## Protein content of zebra mussel (Dreissena polymorpha) hemolymph plasma (rows 1–296 of 1187)

Hemolymph was drawn from zebra mussels and pooled. Portions of the pool were incubated ex vivo for 4 h, either untreated, with the protozoan parasite Cryptosporidium parvum, or with poly I:C, a synthetic double-stranded RNA that mimics viral infection. They were then centrifuged to separate the circulating immune cells (hemocytes) from the cell-free plasma. This profile combines the plasma from all of these conditions. Bivalves have no adaptive immunity, so their plasma carries innate defence molecules such as lectins, complement-like proteins and protease inhibitors.

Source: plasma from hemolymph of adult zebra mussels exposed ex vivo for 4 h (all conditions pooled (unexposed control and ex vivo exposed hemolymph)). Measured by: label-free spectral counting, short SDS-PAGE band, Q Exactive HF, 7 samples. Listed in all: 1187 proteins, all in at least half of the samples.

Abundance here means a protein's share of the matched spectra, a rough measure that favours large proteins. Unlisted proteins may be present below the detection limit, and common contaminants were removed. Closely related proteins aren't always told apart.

gene	name	abundance (ppm)
DPMN_107739	Alpha-2-macroglobulin	43000
DPMN_192633	Vitellogenin domain-containing protein	32000
DPMN_082738	Sushi, von Willebrand factor type A, EGF and pentraxin domain-containing protein 1	21000
DPMN_131701	Reelin	21000
DPMN_108715	Uncharacterized protein	20000
DPMN_031324	Uncharacterized protein	19000
DPMN_090958	Actin	16000
DPMN_172131	NTR domain-containing protein	16000
DPMN_118122	Uncharacterized protein	16000
DPMN_174514	phosphoenolpyruvate carboxykinase (GTP)	15000
DPMN_045310	Arginine kinase	14000
DPMN_108189	Uncharacterized protein	13000
DPMN_187041	Uncharacterized protein	13000
DPMN_032081	Jacalin-type lectin domain-containing protein	12000
DPMN_026642	Myosin motor domain-containing protein	10000
DPMN_145644	Uncharacterized protein	9900
DPMN_117744	Superoxide dismutase copper/zinc binding domain-containing protein	9900
DPMN_116218	Platelet-derived growth factor (PDGF) family profile domain-containing protein	9800
DPMN_032751	Filamin-A	9800
DPMN_187031	NTR domain-containing protein	9000
DPMN_004902	Reelin	8700
DPMN_117771	Uncharacterized protein	8300
DPMN_105036	VWFD domain-containing protein	7600
DPMN_083432	Maltase	7500
DPMN_039541	Peroxidasin	6700
DPMN_098065	Annexin	6400
DPMN_153624	Sushi, von Willebrand factor type A, EGF and pentraxin domain-containing protein 1	6300
DPMN_090261	F-actin cross-linking protein	6000
DPMN_149684	C3/C5 convertase	6000
DPMN_103136	Phosphoglycerate kinase	5800
DPMN_087807	Malate dehydrogenase	5700
DPMN_143512	Omega-crystallin	5700
DPMN_159151	Enolase	5500
DPMN_176532	Uncharacterized protein	5500
DPMN_149958	Metalloendopeptidase	5500
DPMN_165243	Transglutaminase-like domain-containing protein	5400
DPMN_123012	Glyceraldehyde-3-phosphate dehydrogenase	5400
DPMN_055454	FERM domain-containing protein	5200
DPMN_084567	FAS1 domain-containing protein	5000
DPMN_121836	Uncharacterized protein	4900
DPMN_152533	Uncharacterized protein	4500
DPMN_056893	Peptidoglycan-recognition protein	4300
DPMN_128616	Complement component C3	4300
DPMN_193970	Aminopeptidase	4300
DPMN_163973	C1q domain-containing protein	4000
DPMN_006608	Major vault protein	4000
DPMN_026951	Uncharacterized protein	4000
DPMN_010357	Calponin-homology (CH) domain-containing protein	3800
DPMN_128611	NTR domain-containing protein	3700
DPMN_187017	Alpha-2-macroglobulin domain-containing protein	3700
DPMN_152131	Sushi domain-containing protein	3700
DPMN_108714	Alpha-macroglobulin receptor-binding domain-containing protein	3600
DPMN_064345	Peptidase metallopeptidase domain-containing protein	3500
DPMN_001001	beta-N-acetylhexosaminidase	3400
DPMN_004896	EGF-like domain-containing protein	3300
DPMN_008971	Fibrinogen C-terminal domain-containing protein	3200
DPMN_012852	Vinculin	3200
DPMN_163179	Uncharacterized protein	3100
DPMN_036581	Uncharacterized protein	3100
DPMN_100969	C-type lectin domain-containing protein	3000
DPMN_036568	Uncharacterized protein	3000
DPMN_064731	Chitin-binding type-2 domain-containing protein	3000
DPMN_187016	Alpha-macroglobulin receptor-binding domain-containing protein	3000
DPMN_076441	Heat shock protein 70	3000
DPMN_077952	MIB/HERC2 domain-containing protein	2900
DPMN_099167	C-type lectin domain-containing protein	2900
DPMN_090898	Uncharacterized protein	2900
DPMN_067176	Actin-interacting protein 1	2900
DPMN_070061	Elongation factor 1-alpha	2900
DPMN_085284	Vitellogenin domain-containing protein	2800
DPMN_107685	Tr-type G domain-containing protein	2800
DPMN_079678	Apple domain-containing protein	2800
DPMN_089212	Alpha-1,4 glucan phosphorylase	2800
DPMN_085471	Glucosylceramidase	2700
DPMN_026950	Uncharacterized protein	2600
DPMN_023724	Fascin	2600
DPMN_089093	Uncharacterized protein	2500
DPMN_121119	Actin-modulator	2500
DPMN_062230	Apple domain-containing protein	2500
DPMN_034982	Peptidyl-prolyl cis-trans isomerase	2500
DPMN_013538	SHSP domain-containing protein	2400
DPMN_173383	Glucose-6-phosphate isomerase	2400
DPMN_165469	Uncharacterized protein	2400
DPMN_077637	Apple domain-containing protein	2400
DPMN_065613	EF-hand domain-containing protein	2400
DPMN_188878	GH16 domain-containing protein	2400
DPMN_061406	MIB/HERC2 domain-containing protein	2300
DPMN_085264	VWFD domain-containing protein	2200
DPMN_186528	Uncharacterized protein	2200
DPMN_105037	Uncharacterized protein	2200
DPMN_108111	Tubulin beta chain	2200
DPMN_120868	C-type lectin domain-containing protein	2200
DPMN_092859	Alpha-macroglobulin receptor-binding domain-containing protein	2100
DPMN_098605	KY-like immunoglobulin-like domain-containing protein	2100
DPMN_165280	galactosylceramidase	2000
DPMN_143807	VWFA domain-containing protein	2000
DPMN_087444	Galectin	2000
DPMN_130330	Triosephosphate isomerase	2000
DPMN_007701	1,4-alpha-glucan branching enzyme	2000
DPMN_022614	ATP-dependent 6-phosphofructokinase	2000
DPMN_132826	Metalloendopeptidase	2000
DPMN_178952	Coronin	2000
DPMN_013206	Lipoxygenase domain-containing protein	1900
DPMN_113171	Thymosin beta	1900
DPMN_164016	Phosphoglycerate mutase	1900
DPMN_152544	adenylate kinase	1900
DPMN_140270	Carboxylic ester hydrolase	1800
DPMN_177885	Fibrinogen C-terminal domain-containing protein	1800
DPMN_098697	Thaumatin-like protein	1800
DPMN_187128	Uncharacterized protein	1800
DPMN_064055	Dihydropyrimidine dehydrogenase	1700
DPMN_058801	Tubulin alpha chain	1700
DPMN_061012	Actin-related protein 3	1700
DPMN_094843	Histidine kinase/HSP90-like ATPase domain-containing protein	1700
DPMN_168423	Glyoxylate reductase/hydroxypyruvate reductase	1600
DPMN_037637	Uncharacterized protein	1600
DPMN_037633	Uncharacterized protein	1600
DPMN_189858	14-3-3 domain-containing protein	1600
DPMN_005511	Actin-modulator	1600
DPMN_121140	Rab GDP dissociation inhibitor	1600
DPMN_051146	Cystatin domain-containing protein	1600
DPMN_194090	Uncharacterized protein	1600
DPMN_048050	Profilin	1500
DPMN_093834	ADF-H domain-containing protein	1500
DPMN_121144	E1 ubiquitin-activating enzyme	1500
DPMN_031592	Uncharacterized protein	1500
DPMN_138067	Propionyl-CoA carboxylase alpha chain, mitochondrial	1500
DPMN_181123	Pyruvate kinase	1500
DPMN_115453	Asparagine--tRNA ligase, cytoplasmic	1500
DPMN_120763	transketolase	1500
DPMN_116739	Nucleoside diphosphate kinase	1400
DPMN_007529	Cadherin	1400
DPMN_015917	Malate dehydrogenase	1400
DPMN_100300	Sushi domain-containing protein	1400
DPMN_160542	C-type lectin domain-containing protein	1400
DPMN_149288	C3/C5 convertase	1400
DPMN_031328	Uncharacterized protein	1400
DPMN_036569	Alpha-2-macroglobulin bait region domain-containing protein	1400
DPMN_186126	Fibrinogen C-terminal domain-containing protein	1400
DPMN_058679	glycine--tRNA ligase	1400
DPMN_056876	Cystatin	1400
DPMN_153806	Uncharacterized protein	1400
DPMN_131114	Uncharacterized protein	1300
DPMN_128610	Macroglobulin domain-containing protein	1300
DPMN_145830	Fibrinogen C-terminal domain-containing protein	1300
DPMN_169393	Alanine--tRNA ligase	1300
DPMN_004239	non-specific serine/threonine protein kinase	1300
DPMN_170267	Coactosin-like protein	1300
DPMN_170265	Cytosol aminopeptidase domain-containing protein	1300
DPMN_071390	Actin-related protein 2	1300
DPMN_101509	Uncharacterized protein	1200
DPMN_150157	Sushi domain-containing protein	1200
DPMN_076051	H(+)-transporting two-sector ATPase	1200
DPMN_192645	C1q domain-containing protein	1200
DPMN_107594	T-complex protein 1 subunit gamma	1200
DPMN_034142	EF-hand domain-containing protein	1200
DPMN_192709	C1q domain-containing protein	1200
DPMN_004108	Actin-modulator	1200
DPMN_096339	SUEL-type lectin domain-containing protein	1200
DPMN_184286	Uncharacterized protein	1200
DPMN_024500	Actin-related protein 2/3 complex subunit	1200
DPMN_066041	Uncharacterized protein	1100
DPMN_109762	Uncharacterized protein	1100
DPMN_062582	Arp2/3 complex 34 kDa subunit	1100
DPMN_007002	Beta-glucuronidase	1100
DPMN_149688	Peptidase S1 domain-containing protein	1100
DPMN_006551	dihydropyrimidinase	1100
DPMN_057009	VWFD domain-containing protein	1100
DPMN_050046	Transgelin	1100
DPMN_154730	Uncharacterized protein	1100
DPMN_167929	Ferritin	1100
DPMN_015430	14-3-3 protein epsilon	1100
DPMN_188354	Aminopeptidase	1100
DPMN_114495	Protein disulfide-isomerase	1100
DPMN_089122	Transcobalamin-like C-terminal domain-containing protein	1100
DPMN_090930	Actin	1100
DPMN_078867	T-complex protein 1 subunit epsilon	1100
A0A9D4CEL0	glutathione transferase	1100
DPMN_005268	alpha-L-fucosidase	1100
DPMN_167154	Cytosol aminopeptidase	1100
DPMN_074403	Aspartyl aminopeptidase	1000
DPMN_186243	NTR domain-containing protein	1000
DPMN_020982	Isocitrate dehydrogenase	1000
DPMN_106592	Ras GTPase-activating-like protein IQGAP1	1000
DPMN_108185	Uncharacterized protein	1000
DPMN_193102	Adenosylhomocysteinase	1000
DPMN_107573	Uncharacterized protein	1000
DPMN_070863	CAP N-terminal domain-containing protein	1000
DPMN_051335	ADF-H domain-containing protein	1000
DPMN_161656	Ig-like domain-containing protein	980
DPMN_102628	T-complex protein 1 subunit alpha	980
DPMN_103554	Uncharacterized protein	980
DPMN_138175	Uncharacterized protein	980
DPMN_026955	Uncharacterized protein	980
DPMN_140832	RNA helicase	970
DPMN_014567	Dermatopontin	970
DPMN_194384	SH3 domain-containing protein	970
DPMN_187043	Uncharacterized protein	970
DPMN_000340	formyltetrahydrofolate dehydrogenase	970
DPMN_048443	Asl1-like glycosyl hydrolase catalytic domain-containing protein	960
DPMN_059662	Uncharacterized protein	960
DPMN_099169	C-type lectin domain-containing protein	960
DPMN_059675	Granulins domain-containing protein	940
DPMN_156142	Uncharacterized protein	940
DPMN_161509	Short-chain collagen C4-like	940
DPMN_012308	Uncharacterized protein	940
DPMN_165853	Vacuolar proton pump subunit B	930
DPMN_097607	Sushi domain-containing protein	920
DPMN_113168	Uncharacterized protein	920
DPMN_003957	F5/8 type C domain-containing protein	920
DPMN_048285	threonine--tRNA ligase	920
DPMN_084409	Fibrinogen C-terminal domain-containing protein	920
DPMN_139419	DUF885 domain-containing protein	890
DPMN_052626	CCT-beta	890
DPMN_187485	14-3-3 domain-containing protein	890
DPMN_062437	14-3-3 domain-containing protein	870
DPMN_026702	SRCR domain-containing protein	870
DPMN_056666	VWFD domain-containing protein	870
DPMN_018783	Citrate synthase	870
DPMN_026703	Peptidase S1 domain-containing protein	870
DPMN_110612	VWFA domain-containing protein	870
DPMN_001002	Uncharacterized protein	860
DPMN_026700	SRCR domain-containing protein	850
DPMN_065642	Endoglucanase	840
DPMN_037776	Uncharacterized protein	840
DPMN_105722	Sema domain-containing protein	840
DPMN_086258	14-3-3 domain-containing protein	840
DPMN_153821	Uncharacterized protein	840
DPMN_149713	Coactosin-like protein	830
DPMN_116580	CD109 antigen	830
DPMN_011215	T-complex protein 1 subunit zeta	820
DPMN_184954	Fibrinogen C-terminal domain-containing protein	820
DPMN_129146	Basement membrane-specific heparan sulfate proteoglycan core protein	820
DPMN_074193	Aspartate--tRNA ligase, cytoplasmic	820
DPMN_032325	Protein disulfide-isomerase	810
DPMN_110670	Amine oxidase	810
DPMN_119591	6-phosphogluconate dehydrogenase, decarboxylating	800
DPMN_046421	T-complex protein 1 subunit theta	780
DPMN_103504	aldehyde dehydrogenase (NAD(+))	780
DPMN_149689	Uncharacterized protein	770
DPMN_051349	Fibrinogen C-terminal domain-containing protein	770
DPMN_058194	Phosphatase PP2A regulatory subunit A/Splicing factor 3B subunit 1-like HEAT repeat domain-containing protein	760
DPMN_062056	Heat shock protein 60	760
DPMN_004073	Glutathione S-transferase	760
DPMN_057837	Proline iminopeptidase	760
DPMN_184266	Uncharacterized protein	760
DPMN_109708	Fructose-1,6-bisphosphatase isozyme 2	750
DPMN_177034	peptidylprolyl isomerase	750
DPMN_088447	UTP--glucose-1-phosphate uridylyltransferase	740
DPMN_123810	Ig-like domain-containing protein	740
DPMN_103316	Transgelin	740
DPMN_086967	Arginine kinase	740
DPMN_130760	Galectin	730
DPMN_108424	Heat shock protein 70	720
DPMN_082572	Sushi, von Willebrand factor type A, EGF and pentraxin domain-containing protein 1	720
DPMN_107684	Elongation factor EFG domain-containing protein	710
DPMN_164092	Aspartate aminotransferase	710
DPMN_063231	ATP synthase subunit beta	710
DPMN_125119	Thiaminase-2/PQQC domain-containing protein	710
DPMN_055249	Annexin	700
DPMN_169876	Transglutaminase-like domain-containing protein	680
DPMN_150076	alpha-L-fucosidase	680
DPMN_123999	Secreted protein	680
DPMN_143499	Aldehyde dehydrogenase	680
DPMN_025020	Uncharacterized protein	670
DPMN_174954	Xylose isomerase	670
DPMN_061560	Uncharacterized protein	670
DPMN_025019	Rho GDP-dissociation inhibitor	670
DPMN_104995	C1q domain-containing protein	670
DPMN_015176	Bleomycin hydrolase	670
DPMN_089028	C-1-tetrahydrofolate synthase, cytoplasmic	670
DPMN_055730	Fibrinogen C-terminal domain-containing protein	660
DPMN_121837	Uncharacterized protein	660
DPMN_061414	MIB/HERC2 domain-containing protein	660
DPMN_142366	C-type lectin domain-containing protein	660
DPMN_015443	14-3-3 protein epsilon	660
DPMN_010657	Clathrin heavy chain	650
DPMN_182807	Caspase-8	650
DPMN_186670	Uncharacterized protein	640
DPMN_005284	Carboxypeptidase regulatory-like domain-containing protein	640
DPMN_120424	Actin-related protein 2/3 complex subunit 4	640
DPMN_064730	Uncharacterized protein	640
DPMN_004336	serine--tRNA ligase	630
DPMN_168429	Glyoxylate reductase/hydroxypyruvate reductase	630
DPMN_135829	Uncharacterized protein	620
DPMN_129865	Fibrinogen C-terminal domain-containing protein	620
DPMN_050895	Cellulase	620
DPMN_065845	Dyp-type peroxidase C-terminal domain-containing protein	620
DPMN_084152	Neurotransmitter-gated ion-channel ligand-binding domain-containing protein	610
DPMN_138957	Profilin	610
DPMN_067862	Tubulin alpha chain	600
DPMN_083226	Uncharacterized protein	590
DPMN_089197	Alpha-1,4 glucan phosphorylase	590
DPMN_000796	Peptidase M20 dimerisation domain-containing protein	590
DPMN_100975	C-type lectin domain-containing protein	580
DPMN_146492	WSC domain-containing protein	570

Secreted innate-immune proteins rank high. They are led by alpha-2-macroglobulin, a broad protease inhibitor related to complement thioester proteins, together with complement C3, a C3/C5 convertase, a jacalin-type lectin, a peptidoglycan-recognition protein and a C1q domain protein. Cytoplasmic proteins such as actin, arginine kinase, filamin, enolase and glyceraldehyde-3-phosphate dehydrogenase also appear, probably from hemocytes that lysed or leaked during handling. Many abundant entries are uncharacterized, because annotation in this species relies on a transcriptome-derived database. Values are each protein's share of spectra, not absolute amounts. All samples derive from a single pool of hemolymph, so replicates are not independent animals.